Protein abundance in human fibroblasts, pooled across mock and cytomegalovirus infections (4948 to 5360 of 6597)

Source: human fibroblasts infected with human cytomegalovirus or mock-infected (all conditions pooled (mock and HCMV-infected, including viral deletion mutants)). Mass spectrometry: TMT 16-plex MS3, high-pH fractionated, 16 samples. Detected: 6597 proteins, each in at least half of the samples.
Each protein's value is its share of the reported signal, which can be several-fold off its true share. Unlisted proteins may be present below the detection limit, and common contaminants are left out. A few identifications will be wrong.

Gene name,Protein,Matched species,Amount (ppm)
KTI12,Protein KTI12 homolog,Homo sapiens,20
CNST,Consortin,Homo sapiens,20
KCNAB2,Voltage-gated potassium channel subunit beta-2,Homo sapiens,20
RAI1,Retinoic acid-induced protein 1,Homo sapiens,20
ZMAT2,Zinc finger matrin-type protein 2,Homo sapiens,20
TTK,Dual specificity protein kinase TTK,Homo sapiens,20
BAG1,BAG family molecular chaperone regulator 1,Homo sapiens,20
ANKRD26,Ankyrin repeat domain-containing protein 26,Homo sapiens,20
TMEM126B,"Complex I assembly factor TMEM126B, mitochondrial",Homo sapiens,20
FOXP4,Forkhead box protein P4,Homo sapiens,20
SIRT6,NAD-dependent protein deacylase sirtuin-6,Homo sapiens,20
CEBPB,CCAAT/enhancer-binding protein beta,Homo sapiens,20
MTNAP1,Mitochondrial nucleoid-associated protein 1,Homo sapiens,20
BOLA3,BolA-like protein 3,Homo sapiens,20
DCAKD,Dephospho-CoA kinase domain-containing protein,Homo sapiens,20
C1orf50,Uncharacterized protein C1orf50,Homo sapiens,20
HIRIP3,HIRA-interacting protein 3,Homo sapiens,20
MEAF6,Chromatin modification-related protein MEAF6,Homo sapiens,20
METTL16,RNA N(6)-adenosine-methyltransferase METTL16,Homo sapiens,20
PTK2B,Protein-tyrosine kinase 2-beta,Homo sapiens,20
PEX13,Peroxisomal membrane protein PEX13,Homo sapiens,20
MRPS18C,Small ribosomal subunit protein bS18m,Homo sapiens,20
MTFR1,Mitochondrial fission regulator 1,Homo sapiens,20
SMAD4,Mothers against decapentaplegic homolog 4,Homo sapiens,20
P2RX4,P2X purinoceptor 4,Homo sapiens,20
BUB1B,Mitotic checkpoint serine/threonine-protein kinase BUB1 beta,Homo sapiens,20
ZNF277,Zinc finger protein 277,Homo sapiens,20
MRPL57,Large ribosomal subunit protein mL63,Homo sapiens,20
MCUR1,Mitochondrial calcium uniporter regulator 1,Homo sapiens,20
ABHD6,Monoacylglycerol lipase ABHD6,Homo sapiens,20
NDST1,Bifunctional heparan sulfate N-deacetylase/N-sulfotransferase 1,Homo sapiens,20
RAB12,Ras-related protein Rab-12,Homo sapiens,20
PCTP,Phosphatidylcholine transfer protein,Homo sapiens,20
MT-ATP6,ATP synthase F(0) complex subunit a,Homo sapiens,20
H2AC6,Histone H2A type 1-C,Homo sapiens,20
MIB1,E3 ubiquitin-protein ligase MIB1,Homo sapiens,20
TPRKB,EKC/KEOPS complex subunit TPRKB,Homo sapiens,20
BCOR,BCL-6 corepressor,Homo sapiens,20
PDCD2L,Programmed cell death protein 2-like,Homo sapiens,20
C18orf32,UPF0729 protein C18orf32,Homo sapiens,20
ACSS1,"Acetyl-coenzyme A synthetase 2-like, mitochondrial",Homo sapiens,20
SC5D,Lathosterol oxidase,Homo sapiens,20
HMCES,Abasic site processing protein HMCES,Homo sapiens,20
B4GALT1,"Beta-1,4-galactosyltransferase 1",Homo sapiens,20
ADAM17,Disintegrin and metalloproteinase domain-containing protein 17,Homo sapiens,20
FGD1,"FYVE, RhoGEF and PH domain-containing protein 1",Homo sapiens,20
ALS2,Alsin,Homo sapiens,20
CNNM2,Metal transporter CNNM2,Homo sapiens,20
MAN1A2,"Mannosyl-oligosaccharide 1,2-alpha-mannosidase IB",Homo sapiens,20
ZNF451,E3 SUMO-protein ligase ZNF451,Homo sapiens,20
ANGEL2,Protein angel homolog 2,Homo sapiens,20
SLC33A1,Acetyl-coenzyme A transporter 1,Homo sapiens,20
ZNF516,Zinc finger protein 516,Homo sapiens,20
FRY,Protein furry homolog,Homo sapiens,20
PRKAR1B,cAMP-dependent protein kinase type I-beta regulatory subunit,Homo sapiens,20
KGD4,Alpha-ketoglutarate dehydrogenase component 4,Homo sapiens,20
PEX11B,Peroxisomal membrane protein 11B,Homo sapiens,20
CNOT7,CCR4-NOT transcription complex subunit 7,Homo sapiens,20
WDR62,WD repeat-containing protein 62,Homo sapiens,20
LGALSL,Galectin-related protein,Homo sapiens,20
TMUB2,Transmembrane and ubiquitin-like domain-containing protein 2,Homo sapiens,20
NUP42,Nucleoporin NUP42,Homo sapiens,20
KCTD10,BTB/POZ domain-containing adapter for CUL3-mediated RhoA degradation protein 3,Homo sapiens,19
DUS2,tRNA-dihydrouridine(20) synthase [NAD(P)+]-like,Homo sapiens,19
PDCD2,Programmed cell death protein 2,Homo sapiens,19
NOL3,Nucleolar protein 3,Homo sapiens,19
UL40,Protein UL40,Human cytomegalovirus,19
NHERF2,Na(+)/H(+) exchange regulatory cofactor NHE-RF2,Homo sapiens,19
KANK1,KN motif and ankyrin repeat domain-containing protein 1,Homo sapiens,19
RNF123,E3 ubiquitin-protein ligase RNF123,Homo sapiens,19
FGF2,Fibroblast growth factor 2,Homo sapiens,19
RAB8B,Ras-related protein Rab-8B,Homo sapiens,19
CUL9,Cullin-9,Homo sapiens,19
BLOC1S6,Biogenesis of lysosome-related organelles complex 1 subunit 6,Homo sapiens,19
MGST3,"Glutathione S-transferase 3, mitochondrial",Homo sapiens,19
MZT1,Mitotic-spindle organizing protein 1,Homo sapiens,19
C1orf122,Uncharacterized protein C1orf122,Homo sapiens,19
C7orf25,UPF0415 protein C7orf25,Homo sapiens,19
CMIP,C-Maf-inducing protein,Homo sapiens,19
UL41A,Protein UL41A,Human cytomegalovirus,19
UBE2G2,Ubiquitin-conjugating enzyme E2 G2,Homo sapiens,19
NCOA3,Nuclear receptor coactivator 3,Homo sapiens,19
RMDN2,Regulator of microtubule dynamics protein 2,Homo sapiens,19
FHIP1B,FHF complex subunit HOOK-interacting protein 1B,Homo sapiens,19
PTEN,"Phosphatidylinositol 3,4,5-trisphosphate 3-phosphatase and dual-specificity protein phosphatase PTEN",Homo sapiens,19
MED6,Mediator of RNA polymerase II transcription subunit 6,Homo sapiens,19
KAT7,Histone acetyltransferase KAT7,Homo sapiens,19
TNFAIP8L3,Tumor necrosis factor alpha-induced protein 8-like protein 3,Homo sapiens,19
RPL22L1,Ribosomal protein eL22-like,Homo sapiens,19
CDK8,Cyclin-dependent kinase 8,Homo sapiens,19
RHPN2,Rhophilin-2,Homo sapiens,19
GON7,EKC/KEOPS complex subunit GON7,Homo sapiens,19
WDR4,tRNA (guanine-N(7)-)-methyltransferase non-catalytic subunit WDR4,Homo sapiens,19
AGO1,Protein argonaute-1,Homo sapiens,19
P3H2,Prolyl 3-hydroxylase 2,Homo sapiens,19
TMEM192,Transmembrane protein 192,Homo sapiens,19
PINX1,PIN2/TERF1-interacting telomerase inhibitor 1,Homo sapiens,19
ZNF706,Zinc finger protein 706,Homo sapiens,19
MRRF,"Ribosome-recycling factor, mitochondrial",Homo sapiens,19
GPR180,Integral membrane protein GPR180,Homo sapiens,19
PTPRG,Receptor-type tyrosine-protein phosphatase gamma,Homo sapiens,19
GPATCH1,G patch domain-containing protein 1,Homo sapiens,19
FAHD2A,"Oxaloacetate tautomerase FAHD2A, mitochondrial",Homo sapiens,19
TAF10,Transcription initiation factor TFIID subunit 10,Homo sapiens,19
UTP23,rRNA-processing protein UTP23 homolog,Homo sapiens,19
KCTD21,BTB/POZ domain-containing protein KCTD21,Homo sapiens,19
LRRC41,Leucine-rich repeat-containing protein 41,Homo sapiens,19
SEC11C,Signal peptidase complex catalytic subunit SEC11C,Homo sapiens,19
HECTD4,Probable E3 ubiquitin-protein ligase HECTD4,Homo sapiens,19
ANAPC10,Anaphase-promoting complex subunit 10,Homo sapiens,19
SCAF1,"Splicing factor, arginine/serine-rich 19",Homo sapiens,19
YAE1,Protein YAE1 homolog,Homo sapiens,19
MEA1,Male-enhanced antigen 1,Homo sapiens,19
EXT1,Exostosin-1,Homo sapiens,19
IMPACT,Protein IMPACT,Homo sapiens,19
BLOC1S2,Biogenesis of lysosome-related organelles complex 1 subunit 2,Homo sapiens,19
SCO2,"Protein SCO2 homolog, mitochondrial",Homo sapiens,19
ACTR6,Actin-related protein 6,Homo sapiens,19
GPATCH11,G patch domain-containing protein 11,Homo sapiens,19
CCDC127,Coiled-coil domain-containing protein 127,Homo sapiens,19
ABT1,Activator of basal transcription 1,Homo sapiens,19
PIK3CB,"Phosphatidylinositol 4,5-bisphosphate 3-kinase catalytic subunit beta isoform",Homo sapiens,19
TP53,Cellular tumor antigen p53,Homo sapiens,19
TP53I11,Tumor protein p53-inducible protein 11,Homo sapiens,19
SEPTIN6,Septin-6,Homo sapiens,19
NABP2,SOSS complex subunit B1,Homo sapiens,19
ATPAF1,ATP synthase mitochondrial F1 complex assembly factor 1,Homo sapiens,19
NRDE2,Nuclear exosome regulator NRDE2,Homo sapiens,19
PIK3R3,Phosphatidylinositol 3-kinase regulatory subunit gamma,Homo sapiens,19
CD46,Membrane cofactor protein,Homo sapiens,19
PLSCR1,Phospholipid scramblase 1,Homo sapiens,19
ALG13,UDP-N-acetylglucosamine transferase subunit ALG13,Homo sapiens,19
PCGF2,Polycomb group RING finger protein 2,Homo sapiens,19
PUDP,Pseudouridine-5'-phosphatase,Homo sapiens,19
MICAL3,[F-actin]-monooxygenase MICAL3,Homo sapiens,19
NR2C2,Nuclear receptor subfamily 2 group C member 2,Homo sapiens,19
ZMYM4,Zinc finger MYM-type protein 4,Homo sapiens,19
HMG20B,SWI/SNF-related matrix-associated actin-dependent regulator of chromatin subfamily E member 1-related,Homo sapiens,18
TRIM5,Tripartite motif-containing protein 5,Homo sapiens,18
CDK7,Cyclin-dependent kinase 7,Homo sapiens,18
MPG,DNA-3-methyladenine glycosylase,Homo sapiens,18
PLAT,Tissue-type plasminogen activator,Homo sapiens,18
TXNDC11,Thioredoxin domain-containing protein 11,Homo sapiens,18
KIF16B,Kinesin-like protein KIF16B,Homo sapiens,18
CHD7,Chromodomain-helicase-DNA-binding protein 7,Homo sapiens,18
SNF8,Vacuolar-sorting protein SNF8,Homo sapiens,18
MOB2,MOB kinase activator 2,Homo sapiens,18
SBF1,Myotubularin-related protein 5,Homo sapiens,18
TMED1,Transmembrane emp24 domain-containing protein 1,Homo sapiens,18
ATRAID,All-trans retinoic acid-induced differentiation factor,Homo sapiens,18
RFLNB,Refilin-B,Homo sapiens,18
LRRC8C,Volume-regulated anion channel subunit LRRC8C,Homo sapiens,18
MSRB2,"Methionine-R-sulfoxide reductase B2, mitochondrial",Homo sapiens,18
IRF2BP2,Interferon regulatory factor 2-binding protein 2,Homo sapiens,18
GEMIN6,Gem-associated protein 6,Homo sapiens,18
TCIRG1,V-type proton ATPase 116 kDa subunit a 3,Homo sapiens,18
DCAF8,DDB1- and CUL4-associated factor 8,Homo sapiens,18
GLI2,Zinc finger protein GLI2,Homo sapiens,18
NAT1,Arylamine N-acetyltransferase 1,Homo sapiens,18
STX16,Syntaxin-16,Homo sapiens,18
RAB6B,Ras-related protein Rab-6B,Homo sapiens,18
UBE2B,Ubiquitin-conjugating enzyme E2 B,Homo sapiens,18
ACAD8,"Isobutyryl-CoA dehydrogenase, mitochondrial",Homo sapiens,18
RFK,Riboflavin kinase,Homo sapiens,18
OTUD6B,Deubiquitinase OTUD6B,Homo sapiens,18
SLC25A19,Mitochondrial thiamine pyrophosphate carrier,Homo sapiens,18
NOL7,U3 small nucleolar RNA-associated protein NOL7,Homo sapiens,18
C3orf38,Uncharacterized protein C3orf38,Homo sapiens,18
ERGIC2,Endoplasmic reticulum-Golgi intermediate compartment protein 2,Homo sapiens,18
NFRKB,Nuclear factor related to kappa-B-binding protein,Homo sapiens,18
SAMD1,Sterile alpha motif domain-containing protein 1,Homo sapiens,18
RNF181,E3 ubiquitin-protein ligase RNF181,Homo sapiens,18
ATF6,Cyclic AMP-dependent transcription factor ATF-6 alpha,Homo sapiens,18
OPLAH,5-oxoprolinase,Homo sapiens,18
PMS2,Mismatch repair endonuclease PMS2,Homo sapiens,18
FBXO9,F-box only protein 9,Homo sapiens,18
ZBTB21,Zinc finger and BTB domain-containing protein 21,Homo sapiens,18
FAIM,Fas apoptotic inhibitory molecule 1,Homo sapiens,18
MT-CO1,Cytochrome c oxidase subunit 1,Homo sapiens,18
NFATC3,"Nuclear factor of activated T-cells, cytoplasmic 3",Homo sapiens,18
KRAS,GTPase KRas,Homo sapiens,18
HDDC3,"Guanosine-3',5'-bis(diphosphate) 3'-pyrophosphohydrolase MESH1",Homo sapiens,18
PAG1,Phosphoprotein associated with glycosphingolipid-enriched microdomains 1,Homo sapiens,18
BACC1,BPTF-associated chromatin complex component 1,Homo sapiens,18
GTF3C6,General transcription factor 3C polypeptide 6,Homo sapiens,18
SOX6,Transcription factor SOX-6,Homo sapiens,18
RAB3IP,Rab-3A-interacting protein,Homo sapiens,18
GNG5,Guanine nucleotide-binding protein G(I)/G(S)/G(O) subunit gamma-5,Homo sapiens,18
MRPL32,Large ribosomal subunit protein bL32m,Homo sapiens,18
EBAG9,Receptor-binding cancer antigen expressed on SiSo cells,Homo sapiens,18
APOBEC3C,DNA dC->dU-editing enzyme APOBEC-3C,Homo sapiens,18
PPP2R5A,Serine/threonine-protein phosphatase 2A 56 kDa regulatory subunit alpha isoform,Homo sapiens,18
TPST1,Protein-tyrosine sulfotransferase 1,Homo sapiens,18
FAM219A,Protein FAM219A,Homo sapiens,18
AFF1,AF4/FMR2 family member 1,Homo sapiens,18
APPBP2,Amyloid protein-binding protein 2,Homo sapiens,18
WDR37,WD repeat-containing protein 37,Homo sapiens,18
AFAP1L1,Actin filament-associated protein 1-like 1,Homo sapiens,18
COL18A1,Collagen alpha-1(XVIII) chain,Homo sapiens,18
PTTG1IP,Pituitary tumor-transforming gene 1 protein-interacting protein,Homo sapiens,18
CCDC97,Coiled-coil domain-containing protein 97,Homo sapiens,18
TRNAU1AP,tRNA selenocysteine 1-associated protein 1,Homo sapiens,18
FLI1,Friend leukemia integration 1 transcription factor,Homo sapiens,18
USP40,Ubiquitin carboxyl-terminal hydrolase 40,Homo sapiens,18
DDX55,ATP-dependent RNA helicase DDX55,Homo sapiens,18
MTARC2,Mitochondrial amidoxime reducing component 2,Homo sapiens,18
DMD,Dystrophin,Homo sapiens,18
SDC4,Syndecan-4,Homo sapiens,17
PTBP2,Polypyrimidine tract-binding protein 2,Homo sapiens,17
NCOA4,Nuclear receptor coactivator 4,Homo sapiens,17
PCYOX1L,Prenylcysteine oxidase 1-like,Homo sapiens,17
FAT3,Protocadherin Fat 3,Homo sapiens,17
AMPH,Amphiphysin,Homo sapiens,17
NFX1,Transcriptional repressor NF-X1,Homo sapiens,17
NLE1,Notchless protein homolog 1,Homo sapiens,17
DPF1,Zinc finger protein neuro-d4,Homo sapiens,17
ITPRIP,"Inositol 1,4,5-trisphosphate receptor-interacting protein",Homo sapiens,17
MLX,Max-like protein X,Homo sapiens,17
KIF3C,Kinesin-like protein KIF3C,Homo sapiens,17
STK17B,Serine/threonine-protein kinase 17B,Homo sapiens,17
FSIP2,Fibrous sheath-interacting protein 2,Homo sapiens,17
NRBP2,Nuclear receptor-binding protein 2,Homo sapiens,17
TRIM36,E3 ubiquitin-protein ligase TRIM36,Homo sapiens,17
FARP2,"FERM, ARHGEF and pleckstrin domain-containing protein 2",Homo sapiens,17
CENPF,Centromere protein F,Homo sapiens,17
CHN1,N-chimaerin,Homo sapiens,17
ULK3,Serine/threonine-protein kinase ULK3,Homo sapiens,17
MAFG,Transcription factor MafG,Homo sapiens,17
ARFIP2,Arfaptin-2,Homo sapiens,17
MED23,Mediator of RNA polymerase II transcription subunit 23,Homo sapiens,17
VTI1A,Vesicle transport through interaction with t-SNAREs homolog 1A,Homo sapiens,17
DENND5B,DENN domain-containing protein 5B,Homo sapiens,17
NDUFAF5,"Arginine-hydroxylase NDUFAF5, mitochondrial",Homo sapiens,17
NUBPL,Iron-sulfur cluster transfer protein NUBPL,Homo sapiens,17
TRIM38,E3 ubiquitin-protein ligase TRIM38,Homo sapiens,17
KIF7,Kinesin-like protein KIF7,Homo sapiens,17
CMC1,COX assembly mitochondrial protein homolog,Homo sapiens,17
SNX11,Sorting nexin-11,Homo sapiens,17
ME3,"NADP-dependent malic enzyme, mitochondrial",Homo sapiens,17
TRIAP1,TP53-regulated inhibitor of apoptosis 1,Homo sapiens,17
FAM118A,Protein FAM118A,Homo sapiens,17
TIMM8B,Mitochondrial import inner membrane translocase subunit Tim8 B,Homo sapiens,17
DNPH1,5-hydroxymethyl-dUMP N-hydrolase,Homo sapiens,17
UL136,Protein UL136,Human cytomegalovirus,17
NAA20,N-alpha-acetyltransferase 20,Homo sapiens,17
NMRAL1,NmrA-like family domain-containing protein 1,Homo sapiens,17
UPF3A,Regulator of nonsense transcripts 3A,Homo sapiens,17
NEGR1,Neuronal growth regulator 1,Homo sapiens,17
SETDB1,Histone-lysine N-methyltransferase SETDB1,Homo sapiens,17
TIMM21,Mitochondrial import inner membrane translocase subunit Tim21,Homo sapiens,17
SGO2,Shugoshin 2,Homo sapiens,17
ATXN1L,Ataxin-1-like,Homo sapiens,17
JMY,Junction-mediating and -regulatory protein,Homo sapiens,17
RLIG1,RNA ligase 1,Homo sapiens,17
COA4,"Cytochrome c oxidase assembly factor 4 homolog, mitochondrial",Homo sapiens,17
AUH,"Methylglutaconyl-CoA hydratase, mitochondrial",Homo sapiens,17
MT-ND1,NADH-ubiquinone oxidoreductase chain 1,Homo sapiens,17
RASSF3,Ras association domain-containing protein 3,Homo sapiens,17
HELZ,Probable helicase with zinc finger domain,Homo sapiens,17
NSMCE4A,Non-structural maintenance of chromosomes element 4 homolog A,Homo sapiens,17
TEX30,Testis-expressed protein 30,Homo sapiens,17
DDX51,ATP-dependent RNA helicase DDX51,Homo sapiens,17
PPP1R14B,Protein phosphatase 1 regulatory subunit 14B,Homo sapiens,17
MYD88,Myeloid differentiation primary response protein MyD88,Homo sapiens,17
WRAP53,Telomerase Cajal body protein 1,Homo sapiens,17
TBC1D17,TBC1 domain family member 17,Homo sapiens,17
NCKAP5L,Nck-associated protein 5-like,Homo sapiens,17
EP400,E1A-binding protein p400,Homo sapiens,17
JUN,Transcription factor Jun,Homo sapiens,17
S100A3,Protein S100-A3,Homo sapiens,17
UL33,G-protein coupled receptor homolog UL33,Human cytomegalovirus,17
KLF4,Krueppel-like factor 4,Homo sapiens,17
PI4KB,Phosphatidylinositol 4-kinase beta,Homo sapiens,17
FIGNL1,Fidgetin-like protein 1,Homo sapiens,17
GMEB1,Glucocorticoid modulatory element-binding protein 1,Homo sapiens,17
MRPS12,Small ribosomal subunit protein uS12m,Homo sapiens,17
USP33,Ubiquitin carboxyl-terminal hydrolase 33,Homo sapiens,17
OTUD3,OTU domain-containing protein 3,Homo sapiens,17
NUDT1,Oxidized purine nucleoside triphosphate hydrolase,Homo sapiens,17
TSC22D3,TSC22 domain family protein 3,Homo sapiens,17
PPIP5K1,Inositol hexakisphosphate and diphosphoinositol-pentakisphosphate kinase 1,Homo sapiens,17
TTC5,Tetratricopeptide repeat protein 5,Homo sapiens,17
OTUD7A,OTU domain-containing protein 7A,Homo sapiens,17
PJA2,E3 ubiquitin-protein ligase Praja-2,Homo sapiens,17
LENG1,Leukocyte receptor cluster member 1,Homo sapiens,17
DPH1,2-(3-amino-3-carboxypropyl)histidine synthase subunit 1,Homo sapiens,17
BCKDK,Branched-chain alpha-ketoacid dehydrogenase kinase,Homo sapiens,17
JMJD1C,Probable JmjC domain-containing histone demethylation protein 2C,Homo sapiens,17
ROBO1,Roundabout homolog 1,Homo sapiens,17
WDR6,tRNA (34-2'-O)-methyltransferase regulator WDR6,Homo sapiens,17
HIKESHI,Protein Hikeshi,Homo sapiens,17
SERPINB9,Serpin B9,Homo sapiens,17
TXNDC15,Thioredoxin domain-containing protein 15,Homo sapiens,17
NIN,Ninein,Homo sapiens,17
TMEM167A,Protein kish-A,Homo sapiens,17
SCO1,"Protein SCO1 homolog, mitochondrial",Homo sapiens,17
CPXM2,Inactive carboxypeptidase-like protein X2,Homo sapiens,17
TUBB4A,Tubulin beta-4A chain,Homo sapiens,16
CIZ1,Cip1-interacting zinc finger protein,Homo sapiens,16
TBC1D10A,TBC1 domain family member 10A,Homo sapiens,16
MYO7A,Unconventional myosin-VIIa,Homo sapiens,16
CIT,Citron Rho-interacting kinase,Homo sapiens,16
SNX14,Sorting nexin-14,Homo sapiens,16
SPRYD3,SPRY domain-containing protein 3,Homo sapiens,16
VKORC1,Vitamin K epoxide reductase complex subunit 1,Homo sapiens,16
DTNBP1,Dysbindin,Homo sapiens,16
C1R,Complement C1r subcomponent,Homo sapiens,16
BCL9L,B-cell CLL/lymphoma 9-like protein,Homo sapiens,16
VGLL4,Transcription cofactor vestigial-like protein 4,Homo sapiens,16
HYCC1,Hyccin,Homo sapiens,16
WDR89,WD repeat-containing protein 89,Homo sapiens,16
AKT2,RAC-beta serine/threonine-protein kinase,Homo sapiens,16
SEC14L1,SEC14-like protein 1,Homo sapiens,16
RUSF1,RUS family member 1,Homo sapiens,16
NDUFA11,NADH dehydrogenase [ubiquinone] 1 alpha subcomplex subunit 11,Homo sapiens,16
ABL1,Tyrosine-protein kinase ABL1,Homo sapiens,16
RBCK1,RanBP-type and C3HC4-type zinc finger-containing protein 1,Homo sapiens,16
GM2A,Ganglioside GM2 activator,Homo sapiens,16
ISG20,Interferon-stimulated gene 20 kDa protein,Homo sapiens,16
BTRC,F-box/WD repeat-containing protein 1A,Homo sapiens,16
DROSHA,Ribonuclease 3,Homo sapiens,16
C2orf69,Mitochondrial protein C2orf69,Homo sapiens,16
CHKB,Choline/ethanolamine kinase,Homo sapiens,16
BRD7,Bromodomain-containing protein 7,Homo sapiens,16
TMEM41B,Transmembrane protein 41B,Homo sapiens,16
CMTR2,Cap-specific mRNA (nucleoside-2'-O-)-methyltransferase 2,Homo sapiens,16
HLCS,Biotin--protein ligase,Homo sapiens,16
LRP8,Low-density lipoprotein receptor-related protein 8,Homo sapiens,16
ZDHHC3,Palmitoyltransferase ZDHHC3,Homo sapiens,16
AXIN1,Axin-1,Homo sapiens,16
SETD2,Histone-lysine N-methyltransferase SETD2,Homo sapiens,16
ZYG11B,Protein zyg-11 homolog B,Homo sapiens,16
KDM1B,Lysine-specific histone demethylase 2,Homo sapiens,16
CUSTOS,Protein CUSTOS,Homo sapiens,16
RNPC3,RNA-binding region-containing protein 3,Homo sapiens,16
KMT2C,Histone-lysine N-methyltransferase 2C,Homo sapiens,16
GYPC,Glycophorin-C,Homo sapiens,16
SLC44A1,Choline transporter-like protein 1,Homo sapiens,16
CCDC77,Coiled-coil domain-containing protein 77,Homo sapiens,16
AP4E1,AP-4 complex subunit epsilon-1,Homo sapiens,16
PPP2R5E,Serine/threonine-protein phosphatase 2A 56 kDa regulatory subunit epsilon isoform,Homo sapiens,16
ABCC1,Multidrug resistance-associated protein 1,Homo sapiens,16
MED22,Mediator of RNA polymerase II transcription subunit 22,Homo sapiens,16
CDK5RAP1,Mitochondrial tRNA methylthiotransferase CDK5RAP1,Homo sapiens,16
PDXP,Chronophin,Homo sapiens,16
MRPL34,Large ribosomal subunit protein bL34m,Homo sapiens,16
FAM167A,Protein FAM167A,Homo sapiens,16
ABLIM1,Actin-binding LIM protein 1,Homo sapiens,16
EFR3A,Protein EFR3 homolog A,Homo sapiens,16
PGGT1B,Geranylgeranyl transferase type-1 subunit beta,Homo sapiens,16
ST3GAL4,"CMP-N-acetylneuraminate-beta-galactosamide-alpha-2,3-sialyltransferase 4",Homo sapiens,16
MDP1,Magnesium-dependent phosphatase 1,Homo sapiens,16
RAD18,E3 ubiquitin-protein ligase RAD18,Homo sapiens,16
LYRM2,LYR motif-containing protein 2,Homo sapiens,16
ODF2,Outer dense fiber protein 2,Homo sapiens,16
CRBN,Protein cereblon,Homo sapiens,16
NARS2,Asparaginyl-tRNA synthetase,Homo sapiens,16
IFT74,Intraflagellar transport protein 74 homolog,Homo sapiens,16
DHRS1,Dehydrogenase/reductase SDR family member 1,Homo sapiens,16
WDR13,WD repeat-containing protein 13,Homo sapiens,16
KMT2D,Histone-lysine N-methyltransferase 2D,Homo sapiens,16
RBMX2,"RNA-binding motif protein, X-linked 2",Homo sapiens,16
HAUS5,HAUS augmin-like complex subunit 5,Homo sapiens,16
NAGLU,Alpha-N-acetylglucosaminidase,Homo sapiens,16
UQCC1,Ubiquinol-cytochrome c reductase complex assembly factor 1,Homo sapiens,16
GTF2H5,General transcription factor IIH subunit 5,Homo sapiens,16
RPL37,Large ribosomal subunit protein eL37,Homo sapiens,16
RGPD5,RANBP2-like and GRIP domain-containing protein 5/6,Homo sapiens,16
TSC22D4,TSC22 domain family protein 4,Homo sapiens,16
CNOT6L,CCR4-NOT transcription complex subunit 6-like,Homo sapiens,16
APBA2,Amyloid-beta A4 precursor protein-binding family A member 2,Homo sapiens,16
RBM15B,Putative RNA-binding protein 15B,Homo sapiens,16
GDF15,Growth/differentiation factor 15,Homo sapiens,16
UBA52,Ubiquitin-ribosomal protein eL40 fusion protein,Homo sapiens,16
KDELR3,ER lumen protein-retaining receptor 3,Homo sapiens,16
FRA10AC1,Protein FRA10AC1,Homo sapiens,16
UNC119,Protein unc-119 homolog A,Homo sapiens,15
POLR2F,"DNA-directed RNA polymerases I, II, and III subunit RPABC2",Homo sapiens,15
TSEN34,tRNA-splicing endonuclease subunit Sen34,Homo sapiens,15
SSBP3,Single-stranded DNA-binding protein 3,Homo sapiens,15
LMO4,LIM domain transcription factor LMO4,Homo sapiens,15
UL139,Membrane glycoprotein UL139,Human cytomegalovirus,15
Mgu,Uroporphyrinogen-III synthase,Homo sapiens,15
MIF4GD,MIF4G domain-containing protein,Homo sapiens,15
RBSN,Rabenosyn-5,Homo sapiens,15
KMT2A,Histone-lysine N-methyltransferase 2A,Homo sapiens,15
SCRN2,Secernin-2,Homo sapiens,15
BCAR3,Breast cancer anti-estrogen resistance protein 3,Homo sapiens,15
TPST2,Protein-tyrosine sulfotransferase 2,Homo sapiens,15
C18orf21,UPF0711 protein C18orf21,Homo sapiens,15
ULBP2,UL16-binding protein 2,Homo sapiens,15
TTI2,TELO2-interacting protein 2,Homo sapiens,15
OBI1,ORC ubiquitin ligase 1,Homo sapiens,15
DHODH,"Dihydroorotate dehydrogenase (quinone), mitochondrial",Homo sapiens,15
NEMP1,Nuclear envelope integral membrane protein 1,Homo sapiens,15
PRKACB,cAMP-dependent protein kinase catalytic subunit beta,Homo sapiens,15
KPNA5,Importin subunit alpha-6,Homo sapiens,15
MANBA,Beta-mannosidase,Homo sapiens,15
WASF3,Actin-binding protein WASF3,Homo sapiens,15
SZRD1,SUZ RNA-binding domain-containing,Homo sapiens,15
DNAH11,Dynein axonemal heavy chain 11,Homo sapiens,15
ZC3H6,Zinc finger CCCH domain-containing protein 6,Homo sapiens,15
SLC25A25,Mitochondrial adenyl nucleotide antiporter SLC25A25,Homo sapiens,15
PCGF5,Polycomb group RING finger protein 5,Homo sapiens,15
FAM120C,Constitutive coactivator of PPAR-gamma-like protein 2,Homo sapiens,15
SETD1A,Histone-lysine N-methyltransferase SETD1A,Homo sapiens,15
DGKD,Diacylglycerol kinase delta,Homo sapiens,15
GRAMD1C,Protein Aster-C,Homo sapiens,15
DHX33,ATP-dependent RNA helicase DHX33,Homo sapiens,15
PLEKHA1,Pleckstrin homology domain-containing family A member 1,Homo sapiens,15
SMARCD1,SWI/SNF-related matrix-associated actin-dependent regulator of chromatin subfamily D member 1,Homo sapiens,15
ALKBH3,Alpha-ketoglutarate-dependent dioxygenase alkB homolog 3,Homo sapiens,15
CCM2,Cerebral cavernous malformations 2 protein,Homo sapiens,15